Title: Drosophila melanogaster NADH dehydrogenase (ubiquinone) complex I, assembly factor 6 homolog (sicily) [Q9VYS5]

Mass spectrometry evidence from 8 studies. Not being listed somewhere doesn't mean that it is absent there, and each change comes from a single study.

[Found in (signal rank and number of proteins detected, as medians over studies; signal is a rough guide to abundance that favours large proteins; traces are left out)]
larva: no. 2000 of 5100 (2 studies, 800 to 3100)
flight muscle: no. 1600 of 2200 (1 study)
head: no. 2600 of 5800 (2 studies, 2500 to 2600)
testis: no. 3100 of 5700 (1 study)
prepupa: no. 3800 of 6900 (1 study)

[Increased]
dissected guts of adult female Drosophila melanogaster; P. entomophila infection (16 h) vs uninfected: 1.8x (n=5)

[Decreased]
indirect flight muscles of adult Drosophila melanogaster; salm knockdown vs wild type: 2.2x (n=2)

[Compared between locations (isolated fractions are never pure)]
Drosophila melanogaster; jump muscle vs flight muscle: 5.1x lower (n=2)